Actin, alpha skeletal muscle (ACTA1), Homo sapiens

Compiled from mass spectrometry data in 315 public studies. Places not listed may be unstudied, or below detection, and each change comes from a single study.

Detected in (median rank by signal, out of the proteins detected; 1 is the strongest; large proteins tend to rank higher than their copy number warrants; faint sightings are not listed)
* interventricular septum  #2 of 5400 (1 study)
* skeletal muscle fibers  #2 of 2200 (7 studies, 1 to 3)
* type 2 skeletal muscle fibers  #2 of 1900 (1 study)
* cardiac microtissue  #3 of 3300 (1 study)
* muscle-tendon tissue  #3 of 3000 (1 study)
* type 1 skeletal muscle fibers  #3 of 1900 (1 study)
* myocardium  #7 of 2800 (1 study)
* oral squamous cell carcinoma  #12 of 4600 (1 study)
* skeletal muscle  #9 of 2100 (17 studies, middle half 3 to 25)
* heart  #15 of 3100 (4 studies, 12 to 86)
* ovary  #13 of 2300 (1 study)
* pancreatic stroma  #22 of 5300 (1 study)
* soleus muscle  #28 of 4700 (2 studies, 3 to 52)
* heart left ventricle  #31 of 3100 (5 studies, 3 to 520)
* skeletal muscle interstitial fluid  #12 of 380 (1 study)
* head and neck squamous cell carcinoma tumor  #74 of 9200 (1 study)
* OVSAHO cells  #55 of 5000 (1 study)
* NIH:OVCAR-3 cells  #63 of 4900 (1 study)
* IGROV1 cells  #67 of 5200 (1 study)
* induced hepatocytes  #74 of 5900 (1 study)
* SW1463 cells  #92 of 8600 (1 study)
* left ventricle myocardium  #58 of 2700 (3 studies, 20 to 180)
* ES-2 cells  #81 of 4800 (1 study)
* brainstem organoids  #65 of 3000 (1 study)
* KM12 cells  #98 of 6700 (1 study)
* glioma stem cells  #100 of 7000 (1 study)
* exocrine pancreas parenchyma  #96 of 5900 (1 study)
* MCF7-TR cells  #74 of 3100 (1 study)
* skin-derived mast cells  #85 of 4100 (1 study)
* OVCAR-3 cells  #120 of 7300 (1 study)
* RERF-LC-KJ cells  #80 of 3300 (1 study)
* bone marrow plasma cells  #90 of 3900 (1 study)
* bone marrow mesenchymal stem cells  #98 of 4000 (1 study)
* CD4+ T cells  #100 of 4000 (2 studies, 54 to 150)
* mobilized peripheral blood CD34+ cells  #150 of 8300 (1 study)
* OV81.2 cells  #150 of 7200 (1 study)
* ovarian tumor  #170 of 8900 (1 study)
* colorectal cancer organoid cells  #130 of 4700 (2 studies, 80 to 170)
* bladder cancer cell lines  #140 of 4900 (1 study)
* sonicate fluid  #110 of 2700 (1 study)
* fibroblastic foci  #120 of 2700 (1 study)
* bronchoalveolar lavage fluid  #130 of 3200 (2 studies, 97 to 160)
* EGI-1 cells  #180 of 5800 (1 study)
* endothelial cells  #74 of 1000 (1 study)
* hESC-derived organoids  #200 of 7200 (1 study)
* cardiac fibroblasts  #160 of 3900 (1 study)
* cerebral thrombus  #58 of 530 (1 study)
* pelvis bone marrow  #190 of 5500 (1 study)
* PEO1 cells  #200 of 6300 (1 study)
* left ventricle  #180 of 5000 (5 studies, 70 to 400)
* ABC-1 cells  #150 of 3300 (1 study)
* oral squamous cell carcinoma tissue  #110 of 1700 (1 study)
* leukemic stem/progenitor cells  #240 of 7800 (1 study)
* T47D cells  #220 of 5900 (3 studies, 220 to 1900)
* A2780 cells  #230 of 6100 (2 studies, 82 to 380)
* midbrain organoids  #240 of 6300 (1 study)
* iPSC-derived cardiomyocytes  #170 of 3300 (5 studies, 19 to 1000)
* kidney cortex  #250 of 6200 (1 study)
* stool  #61 of 370 (1 study)
* pluripotent stem cells  #250 of 5600 (1 study)
* right atrial appendage  #210 of 3900 (1 study)
* myotubes  #170 of 2500 (1 study)
* Ewing sarcoma xenograft tumors (Homo sapiens with Mus musculus)  #260 of 5600 (1 study)
* OV231 cells  #290 of 7200 (1 study)
* synovial fluid  #63 of 310 (1 study)
* OCI-Ly1 cells  #330 of 7900 (1 study)
* blood neutrophils  #230 of 3800 (7 studies, 93 to 670)
* naive pluripotent stem cells  #250 of 4300 (1 study)
* intermediate monocytes  #260 of 4100 (1 study)
* lung adenocarcinoma cells  #340 of 7100 (2 studies, 190 to 480)
* adrenal gland  #360 of 6900 (2 studies, 120 to 600)
* LNCaP cells  #360 of 6600 (3 studies, 73 to 700)
* colorectal tumor  #400 of 8000 (2 studies, 180 to 610)
* AC16 cells  #360 of 6500 (2 studies, 330 to 400)
* NCI-H660 cells  #450 of 9500 (1 study)
* myospheres  #240 of 2500 (1 study)
* ocular surface  #190 of 1600 (1 study)
* trophoblast stem cells  #320 of 4400 (1 study)
* rectal cancer  #310 of 4000 (1 study)
* intervertebral disc  #180 of 1400 (1 study)
* feces (microbial community with Homo sapiens)  #80 of 260 (3 studies, 59 to 120)
* cervix  #110 of 460 (1 study)
* brainstem  #320 of 4000 (1 study)
* OVCAR-8 cells  #410 of 6000 (1 study)
* exhaled breath condensate (Homo sapiens with Mycobacterium tuberculosis)  #84 of 240 (1 study)
* HepaRG cells  #250 of 2200 (1 study)
* oocytes  #240 of 1900 (1 study)
* IMR-90 cells  #510 of 8500 (1 study)
* peritoneum  #110 of 320 (1 study)
* LS174T cells  #460 of 6000 (1 study)
* transplanted colon organoids  #410 of 4700 (1 study)
* hair shaft  #130 of 440 (1 study)
* iPSC-derived astrocytes  #510 of 6900 (2 studies, 150 to 860)
* palmar fascia  #78 of 160 (1 study)
* mammary gland  #220 of 950 (1 study)
* skull  #510 of 4200 (2 studies, 210 to 820)
* SK-MEL-28 cells  #450 of 3100 (1 study)
* inner annulus fibrosus  #250 of 970 (1 study)
* outer annulus fibrosus  #330 of 1500 (1 study)
* blood plasma  #200 of 520 (8 studies, middle half 160 to 210)
* thoracic aorta  #750 of 6800 (1 study)
* left atrial appendage  #420 of 2200 (1 study)
* Calu-3 cells (Homo sapiens with Severe acute respiratory syndrome coronavirus 2)  #800 of 7500 (2 studies, 770 to 820)
* CD3+ T cells  #510 of 3100 (1 study)
* wound fluid  #250 of 750 (1 study)
* vertebra bone marrow  #690 of 5400 (1 study)
* colorectal adenoma  #680 of 5200 (2 studies, 490 to 880)
* NCI-H2030 cells  #760 of 6200 (1 study)
* middle temporal gyrus  #550 of 3200 (1 study)
* nucleus pulposus  #280 of 830 (1 study)
* iPS cells  #480 of 2400 (2 studies, 460 to 490)
* NP/inner annulus fibrosus  #310 of 990 (1 study)
* HBLAK cells  #480 of 2400 (1 study)
* articular chondrocytes  #840 of 7200 (1 study)
* sensorimotor cortex  #580 of 3200 (1 study)
* exhaled breath condensate  #180 of 270 (1 study)
* left atrium  #770 of 5300 (1 study)
* red blood cells  #330 of 930 (1 study)
* cardiac endothelial cells  #990 of 8400 (1 study)
* CD8+ T cell clones  #590 of 2800 (1 study)
* placenta barrier model  #930 of 7000 (1 study)
* right atrium  #840 of 5200 (2 studies, 810 to 860)
* cardiac organoids  #840 of 5000 (2 studies, 4 to 1700)
* articular cartilage  #300 of 630 (1 study)
* intervertebral disc (Homo sapiens with Mycobacterium tuberculosis)  #460 of 1400 (1 study)
* pelvis  #910 of 5400 (1 study)
* monocyte-derived macrophages  #950 of 5800 (4 studies, 260 to 3100)
* substantia nigra  #930 of 5000 (2 studies, 250 to 1600)
* liver endothelial cells  #1200 of 8400 (1 study)
* dermal fibroblasts  #1000 of 5700 (3 studies, 180 to 3500)
* BeWo b30 cells  #870 of 4000 (1 study)
* right ventricle myocardium  #720 of 2600 (1 study)
* vitreous humor  #360 of 640 (1 study)
* blood outgrowth endothelial cells  #1300 of 8300 (1 study)
* aqueous humor  #390 of 740 (2 studies, 380 to 410)
* skull bone marrow  #960 of 4300 (1 study)
* BJ-5ta cells  #1200 of 6400 (1 study)
* cerebrospinal fluid  #550 of 1300 (2 studies, 200 to 890)
* UM-UC-3 cells  #870 of 3100 (1 study)
* liver spheroids  #610 of 1500 (1 study)
* kidney tubules  #1100 of 5000 (1 study)
* aortic smooth muscle cells  #1200 of 5300 (1 study)
* lung endothelial cells  #1500 of 8500 (1 study)
* metastatic pancreatic ductal adenocarcinoma tumor  #1400 of 7000 (1 study)
* cerebral organoids  #1300 of 6500 (4 studies, 540 to 2400)
* RT-112 cells  #850 of 2600 (2 studies, 840 to 860)
* colon goblet cells  #1400 of 6800 (1 study)
* HepG2 cells  #1500 of 7300 (9 studies, middle half 360 to 2700)
* Ishikawa cells  #1400 of 6800 (1 study)
* BT-474 cells  #1300 of 5800 (2 studies, 780 to 1900)
* choroid plexus organoids  #1400 of 6300 (1 study)
* epithelium overlying fibroblastic foci  #910 of 2500 (1 study)
* VM-Cub-1 cells  #910 of 2400 (1 study)
* MCF10A cells  #1600 of 7200 (3 studies, 1300 to 2400)
* gingival fibroblasts (Homo sapiens with Human alphaherpesvirus 1)  #1400 of 5200 (1 study)
* aortic endothelial cells  #1800 of 8600 (1 study)
* PSN1 cells  #1900 of 8900 (1 study)
* T cells  #1300 of 4000 (3 studies, 98 to 2800)
* breast  #1400 of 4200 (2 studies, 230 to 2500)
* MDA-MB-231-LM2 cells  #1600 of 5600 (1 study)
* A375R cells  #1600 of 5600 (1 study)
* kidney endothelial cells  #2100 of 8500 (1 study)
* alveoli  #850 of 1400 (1 study)
* SW480 and SW620 cells  #1400 of 3700 (1 study)
* brain  #1700 of 5500 (2 studies, 1300 to 2100)
* SW1710 cells  #1200 of 2500 (1 study)
* liver  #1900 of 6000 (6 studies, 90 to 5500)
* thyroid  #1100 of 1900 (1 study)
* H441 cells  #2200 of 7700 (2 studies, 1700 to 2700)
* lung  #2400 of 8300 (2 studies, 240 to 4500)
* Huh7 cells  #2400 of 8200 (3 studies, 300 to 2800)
* Panc-1 cells  #2100 of 6600 (2 studies, 1600 to 2600)
* U-87 MG cells  #1300 of 2500 (1 study)
* brain endothelial cells  #2500 of 8500 (1 study)
* vertebra  #2100 of 5700 (1 study)
* amygdala  #1200 of 1700 (1 study)
* SK-BR-3 cells  #2200 of 5600 (1 study)
* meninges  #1700 of 3100 (1 study)
* colon organoids  #2700 of 7500 (1 study)
* breast tumor  #2400 of 5700 (2 studies, 340 to 4400)
* melanoma  #3100 of 7400 (2 studies, 1400 to 4700)
* hepatocyte-like cells  #2300 of 3300 (1 study)
* frontal cortex  #3000 of 5100 (2 studies, 2200 to 3800)
* craniopharyngioma  #3100 of 5300 (1 study)
* cerebral cortex  #3300 of 5500 (1 study)
* T-REx-293 cells  #4300 of 8900 (1 study)
* astrocytes  #3900 of 5600 (1 study)
* iPSC-derived macrophages  #5400 of 9100 (1 study)
* mammary xenograft tumor (Homo sapiens with Mus musculus)  #5200 of 8300 (1 study)

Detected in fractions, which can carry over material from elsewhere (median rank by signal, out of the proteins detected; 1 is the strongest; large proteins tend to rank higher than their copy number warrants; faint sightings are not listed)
* skeletal muscle, mitochondria-enriched fraction  #4 of 1100 (1 study)
* left ventricle, extracellular matrix  #12 of 190 (1 study)
* A549 cells, late endosomes (Homo sapiens with Influenza A virus)  #85 of 7200 (1 study)
* prefrontal cortex, extracellular vesicles  #47 of 820 (1 study)
* breast cancer cell lines, culture medium  #63 of 1500 (1 study)
* pancreatic ductal adenocarcinoma cells, secretome  #92 of 3100 (1 study)
* MT-2 cells, culture medium (Homo sapiens with human T-lymphotropic virus 1)  #56 of 830 (1 study)
* DiFi cells, extracellular nanoparticles  #80 of 1300 (1 study)
* HEK293 cells, polysome fractions 9-10  #140 of 2900 (1 study)
* foreskin fibroblasts, nucleus  #180 of 4500 (1 study)
* brain, sarkosyl-insoluble fraction  #140 of 2500 (1 study)
* stromal vascular fraction, extracellular vesicles  #58 of 390 (1 study)
* PANC-1 cells, culture medium  #180 of 2800 (1 study)
* breast cancer bone metastatic cells, Dact1 condensates  #120 of 1100 (1 study)
* iPSC-derived cardiac fibroblast matrix, decellularized extracellular matrix  #320 of 5700 (1 study)
* A549 cells, culture medium  #230 of 2900 (2 studies, 180 to 280)
* blood, depleted of abundant proteins  #170 of 1100 (1 study)
* leukocyte- and platelet-rich fibrin, culture medium  #150 of 900 (1 study)
* stomach, ultrafiltrate fraction (<10 kDa)  #110 of 410 (1 study)
* BLaER1 cells, chromatin  #380 of 4800 (1 study)
* glioma cells, extracellular vesicles  #180 of 980 (1 study)
* adipocytes, extracellular vesicles  #180 of 920 (1 study)
* AGS cells, extracellular vesicles (Homo sapiens with Helicobacter pylori)  #250 of 1600 (1 study)
* angular gyrus, sarkosyl-insoluble fraction  #460 of 4000 (1 study)
* blood plasma, depleted of abundant proteins  #350 of 2200 (3 studies, 130 to 370)
* frontal cortex, sarkosyl-insoluble fraction  #210 of 720 (1 study)
* blood plasma, extracellular vesicles  #320 of 1500 (3 studies, 170 to 640)
* HEK293 cells, polysome fractions 11-20  #420 of 2300 (1 study)
* A549 cells, early endosomes (Homo sapiens with Influenza A virus)  #840 of 7400 (1 study)
* foreskin fibroblasts, cytoplasm  #920 of 5900 (1 study)

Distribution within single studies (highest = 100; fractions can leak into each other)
* skull 100, pelvis 73, vertebra 26
* SNU-387 cells 100, SNU-182 cells 41, PH5CH hepatocytes 40, Hep3B cells 34, down to PLC/PRF/5 cells 12
* PH5CH-LTm cells 100, SNU-387 cells 85, PH5CM-LTb1 cells 65, SNU-182 cells 36, down to PLC/PRF/5 cells 10
* GIN31 cells 100, astrocytes 80, GIN8 cells 58, GIN28 cells 43
* KURAMOCHI cells 100, SK-OV-3 cells 35, CaOV3 cells 31, JHOC-5 cells 27, down to A2780 cells 15
* NOMO-1 cells 100, MOLM-16 cells 54, K562 cells 43
* fractions of HEK293T cells: microsomes 100, whole 38, REEP5-positive ER membrane vesicles 14
* fractions of HEK293T cells: microsomes 100, whole 58, SEC61b-positive ER membrane vesicles 17
* fractions of MDA-MB-231 cells: motile vesicles 100, blebbisomes 63, large extracellular vesicles 46, small extracellular vesicles 22

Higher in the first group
* actinomycin D + nutlin-3a vs untreated — human A549 lung carcinoma cells (lysate) — 3.9x (n=3)
* LPS (24 h) vs untreated — differentiated polarized monolayers of human ARPE-19 cells — 1.3x (n=3)
* interferon gamma vs untreated — cultured human brain endothelial cells — 1.7x (n=3)
* differentiated cells vs stem cells — differentiated epithelial cells of human colon organoids grown in vitro vs stem cells of human colon organoids grown in vitro — 1.6x (n=3)
* doxycycline-induced EWSR1-FLI1 knockdown vs untreated — human EW-22 Ewing sarcoma cells with doxycycline-inducible EWSR1-FLI1 shRNA — 1.9x (n=3)
* CB039 (24 h) vs DMSO — human HCT-116 colon cancer cells — 1.9x (n=4)
* hypoxia (1% O2, 1 week) vs normoxia (21% O2) — human HEK293 wild-type cells — 1.5x (n=3)
* MG132 vs DMSO in complete medium — human HEK293T cells — 1.6x (n=4)
* MG132 vs DMSO in cysteine-free medium — human HEK293T cells — 1.7x (n=4)
* testosterone, follistatin and myokine cocktail combined vs untreated — human embryonic stem cell-derived skeletal muscle myotubes (GENEA016 line) differentiated in culture — 3.1x (n=3)
* follistatin vs untreated — human embryonic stem cell-derived skeletal muscle myotubes (GENEA016 line) differentiated in culture — 5.2x (n=3)
* sodium butyrate (0.5 mM, 5 days) vs undifferentiated — human HL-60 clone 15 cells — 2.2x (n=4)
* sodium butyrate plus IL-5 (5 days) vs undifferentiated — human HL-60 clone 15 cells — 2.2x (n=4)
* induced hepatocytes vs iPSCs, both control — induced hepatocytes differentiated from human iPSCs in culture vs human induced pluripotent stem cells — 5.3x (n=5)
* day 1 vs day 0 of neuronal differentiation — H9 human embryonic stem cells differentiating into induced neurons by NGN2 induction — 2.2x (n=2)
* day 2 vs day 0 of neuronal differentiation — H9 human embryonic stem cells differentiating into induced neurons by NGN2 induction — 2.4x (n=2)
* day 4 vs day 0 of neuronal differentiation — H9 human embryonic stem cells differentiating into induced neurons by NGN2 induction — 2.6x (n=2)
* day 6 vs day 0 of neuronal differentiation — H9 human embryonic stem cells differentiating into induced neurons by NGN2 induction — 3x (n=2); this study has 3 more such comparisons
* 9 days of differentiation vs undifferentiated iPSCs — human iPSC-derived NGN2-induced glial-free excitatory neurons (igNeurons) differentiated from iPSCs — 2.5x (n=3)
* day 7 of neuronal induction vs undifferentiated iPSCs — human iPSC-derived cells carrying doxycycline-inducible NGN2, cultured feeder-free — 2.7x (n=3)
* day 14 of neuronal induction vs undifferentiated iPSCs — human iPSC-derived cells carrying doxycycline-inducible NGN2, cultured feeder-free — 2.4x (n=3)
* pro-fibrotic conditions (no bFGF, higher seeding density) vs control (bFGF) — decellularized extracellular matrix deposited by iPSC-derived cardiac fibroblasts — 11x (n=3)
* day 60 vs day 5 of maturation, wild type — human iPSC-derived cardiomyocytes — 23x (n=3)
* day 17 of differentiation vs day 0 — human induced pluripotent stem cells differentiated into keratinocytes in culture — 2.1x (n=5)
* lymphocyte-rich hepatocellular carcinoma vs adjacent normal tissue — formalin-fixed paraffin-embedded liver tissue from patients with hepatocellular carcinoma — 1.7x (n=13)
* TGF-β1 (10 days) vs untreated — human MCF10A cells — 1.5x (n=2)
* IGF1 supplementation vs none, day 3 of differentiation — primary human myotubes differentiated in culture from skeletal muscle myoblasts in serum-free medium — 3.2x (n=4)
* IGF1 supplementation vs none, day 5 of differentiation — primary human myotubes differentiated in culture from skeletal muscle myoblasts in serum-free medium — 1.6x (n=4)
* day 10 vs day 1 of differentiation, without IGF1 — primary human myotubes differentiated in culture from skeletal muscle myoblasts in serum-free medium — 16x (n=4)
* day 10 vs day 1 of differentiation, with IGF1 — primary human myotubes differentiated in culture from skeletal muscle myoblasts in serum-free medium — quantified only in +IGF1 day 10 (n=4)
* PC3 prostate cancer cells vs benign RWPE-1 cells, both in MEM — human PC3 prostate cancer cells vs human RWPE-1 benign prostate epithelial cells — 1.6x (n=3)
* signet ring carcinoma cells vs non-cancerous epithelial cells — laser-microdissected cells from formalin-fixed prostate tissue of a patient with signet ring cell carcinoma — 3.1x (n=3)
* HFrEF without right ventricular dysfunction vs non-failing donor hearts — right ventricular myocardium of human hearts — 3.7x (n=10)
* HFrEF with right ventricular dysfunction vs non-failing donor hearts — right ventricular myocardium of human hearts — 4.4x (n=10)
* FT671 vs DMSO, undifferentiated — human SH-SY5Y neuroblastoma cells — 2.2x (n=3)
* temozolomide for 6 days vs untreated — human U251 glioblastoma cells under continuous temozolomide treatment — 3.9x (n=5)
* temozolomide for 10 days vs untreated — human U251 glioblastoma cells under continuous temozolomide treatment — 2.9x (n=5)
* temozolomide for 13 days vs untreated — human U251 glioblastoma cells under continuous temozolomide treatment — 1.7x (n=5)
* TBXT-inhibiting DARPin D4 vs control DARPin E3_5, both with IGFBP3 knockout — human UM-Chor1 chordoma cells expressing Cas9 — 1.8x (n=3)

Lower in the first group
* adrenocortical tumour vs normal adrenal tissue — adrenal gland tissue from children — 2.9x (n=32)
* HIV-1 and SARS-CoV-2 co-infection vs mock — primary human brain astrocytes cultured from healthy cortical tissue — 2.3x (n=3)
* triple-negative breast tumor vs matched adjacent non-tumor tissue — surgically resected breast tissue from patients with triple-negative breast cancer — 3.4x (n=9)
* rosiglitazone vs solvent control — adipocytes differentiated in culture from stromal vascular fraction cells of human subcutaneous adipose tissue — 1.9x (n=7)
* STIL vs FOXJ1-negative epithelium — laser-microdissected epithelial cells from human fallopian tube lesions and high-grade serous carcinoma — 1.5x (n=8)
* Torin2 (24 h) vs DMSO — human HMC3 microglial cells — 1.5x (n=3)
* MERS-CoV infection (24 h) vs mock — human Huh7 hepatoma cells — 1.3x (n=3)
* 10 µM TCBPS vs DMSO (8 days) — in vitro differentiated human SGBS adipocytes — 1.5x (n=4)
* stage T2-T3 grade 3 vs stage Ta grade 1 tumours — urothelial bladder cancer tissue from patients — 12x (n=6)
* reconditioning with whole blood vs decellularized — tissue-engineered human veins — 1.3x (n=15)

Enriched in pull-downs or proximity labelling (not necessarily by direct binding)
* CD9-TurboID vs cytosolic TurboID, 240 min biotin — streptavidin pull-downs of biotinylated proteins from CD9-knockout human A549 lung epithelial cells — quantified only in CD9 uninfected 240 min (n=3)
* anti-AAK1 IP from wild-type vs AAK1 knockout cells — anti-AAK1 immunoprecipitates from human hTERT RPE1 cells — 15x (n=4)
* MFN2 pull-down vs IgG control pull-down, in wild-type cells — anti-MFN2 immunoprecipitations from human MShef11 embryonic stem cells vs anti-IgG control immunoprecipitations from human MShef11 embryonic stem cells — 2.2x (n=3)
* StcE E447D pull-down vs unenriched lysate — StcE E447D mucin pull-downs from human OVCAR-3 ovarian cancer cell lysate vs human OVCAR-3 ovarian cancer cell lysate — 17x (n=3)

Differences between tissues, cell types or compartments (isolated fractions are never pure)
* adipocyte-fraction EVs vs stromal vascular fraction EVs — Homo sapiens extracellular vesicles — 2.6x lower (n=11)
* density fraction 4 (endo-lysosomal-enriched EVs) vs fraction 1 (plasma membrane-enriched EVs) — extracellular vesicles isolated by density gradient from postmortem brain tissue of individuals with Alzheimer's disease — 1.5x higher (n=8)
* immune-enriched vs tumor-enriched cellular neighborhood — archival FFPE triple-negative breast cancer tissue, laser-microdissected cellular neighborhoods — 2x higher (n=4)
* MAIT cells vs non-MAIT CD8+ T cells — FACS-sorted T cell populations from peripheral blood of healthy adult volunteers — 1.9x lower (n=3)
* fibroblastic foci vs IPF alveoli — laser-capture microdissected formalin-fixed lung tissue from humans — 9.5x higher (n=12)
* nuclear vs cytoplasmic fraction, mock-infected — Homo sapiens foreskin fibroblasts — 7x higher (n=3)
* nuclear fraction vs cytoplasmic fraction — Homo sapiens HEK293F cells — 2.5x higher (n=4)
* microsomes vs cell lysate — human HEK293T cells expressing cleavable epitope-tagged SEC61b — 1.5x higher (n=3)
* HepG2 cells vs PH5CH hepatocytes — Homo sapiens — 1.6x lower (n=3)
* neurites vs somata, wild-type ZNF804A — Homo sapiens iPSC-derived cortical neurons — 2.3x higher (n=5)
* KURAMOCHI vs OVSAHO cells — Homo sapiens — 3.8x higher (n=6)
* KURAMOCHI vs NIHOVCAR3 cells — Homo sapiens — 4x higher (n=6)
* KURAMOCHI vs CAOV3 cells — Homo sapiens — 3.2x higher (n=6)
* blood vessels vs alveoli — laser-microdissected formalin-fixed paraffin-embedded lung sections from people with idiopathic pulmonary fibrosis — 4.4x higher (n=3)
* MoVes vs small EVs — extracellular vesicles from human MDA-MB-231 breast cancer cells — 4.5x higher (n=3)
* ductal organoids vs exocrine tissue — Homo sapiens — 3.3x higher (n=2)
* skull vs vertebra — Homo sapiens — 3.8x higher (n=15)

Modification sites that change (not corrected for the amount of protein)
* T68 phosphorylation (P68133): 18 nM carfilzomib (24 h) vs DMSO — human MM.1S multiple myeloma cells — 23x higher (n=3)